## Homo sapiens Protein MIS12 homolog (A8K1M4)

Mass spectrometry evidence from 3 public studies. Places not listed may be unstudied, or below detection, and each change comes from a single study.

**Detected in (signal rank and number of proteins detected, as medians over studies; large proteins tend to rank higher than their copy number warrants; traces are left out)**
• neutrophils — #1500 of 2500 (1 study)
• AML cells — #2600 of 5700 (1 study)
• T24 cells — #3900 of 5700 (1 study)